DDI1 – Protein DNA-DAMAGE INDUCIBLE 1, Arabidopsis thaliana [Q1EBV4]

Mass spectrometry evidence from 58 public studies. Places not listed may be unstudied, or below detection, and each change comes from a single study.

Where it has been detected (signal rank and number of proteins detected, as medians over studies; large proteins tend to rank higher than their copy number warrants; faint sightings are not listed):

- cell suspension culture  no. 740 of 4800 (1 study)
- leaf epidermis (Arabidopsis thaliana with Fusarium graminearum)  no. 680 of 3600 (1 study)
- seed  no. 800 of 4400 (2 studies, 590 to 1000)
- leaf epidermis  no. 890 of 3700 (1 study)
- mature pollen  no. 920 of 3700 (1 study)
- cultured cells  no. 910 of 3500 (3 studies, 570 to 1500)
- embryo  no. 780 of 1900 (1 study)
- dry seed  no. 1000 of 2800 (1 study)
- whole plant  no. 1300 of 4600 (5 studies, 810 to 2200)
- root  no. 1500 of 4800 (7 studies, 550 to 4400)
- seedling  no. 1400 of 4200 (18 studies, middle half 1200 to 1500)
- leaf  no. 1300 of 2700 (10 studies, middle half 1000 to 1400)
- rosette  no. 1700 of 3800 (3 studies, 750 to 2100)
- shoot  no. 1800 of 4100 (4 studies, 1500 to 2100)

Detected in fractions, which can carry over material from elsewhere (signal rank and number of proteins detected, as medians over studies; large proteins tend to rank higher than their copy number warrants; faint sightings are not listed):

- leaf apoplast, apoplastic fluid  no. 130 of 1800 (1 study)
- leaf, ammonium sulfate fraction  no. 280 of 1300 (1 study)
- cell suspension culture, soluble fraction  no. 700 of 6000 (1 study)

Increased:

- Cvi-0 vs Col-0, imbibed seeds, monosomal fraction, in seeds of Arabidopsis thaliana accession Cvi-0 vs seeds of Arabidopsis thaliana accession Col-0: 2.5-fold (n=3)
- Cvi-0 vs Col-0, imbibed seeds, polysomal fraction, in seeds of Arabidopsis thaliana accession Cvi-0 vs seeds of Arabidopsis thaliana accession Col-0: 2.5-fold (n=3)
- nitrogen starvation vs control with nitrogen, in atg7 knockout, in Arabidopsis thaliana plants: 1.6-fold (n=4)

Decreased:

- pNHP1 line vs wild type, in leaves of 28-day-old Arabidopsis thaliana plants: 2.2-fold (n=3)
- pNHP2 line vs wild type, in leaves of 28-day-old Arabidopsis thaliana plants: 2.3-fold (n=3)

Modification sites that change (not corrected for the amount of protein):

- K152 ubiquitination (K-ε-GG) (Q1EBV4): dexamethasone (10 µM, 6 h, VND7 induction) vs mock, in VND7-VP16-GR line, in 10-day-old Arabidopsis thaliana seedlings: 1.9-fold higher (n=4)
- K171 ubiquitination (K-ε-GG) (Q1EBV4): dexamethasone (10 µM, 6 h, VND7 induction) vs mock, in VND7-VP16-GR line, in 10-day-old Arabidopsis thaliana seedlings: 1.9-fold higher (n=4)
- K228 ubiquitination (K-ε-GG) (Q1EBV4): dexamethasone (10 µM, 6 h, VND7 induction) vs mock, in VND7-VP16-GR line, in 10-day-old Arabidopsis thaliana seedlings: 1.6-fold higher (n=4)
- K353 ubiquitination (K-ε-GG) (Q1EBV4): dexamethasone (10 µM, 6 h, VND7 induction) vs mock, in VND7-VP16-GR line, in 10-day-old Arabidopsis thaliana seedlings: 2.1-fold higher (n=4)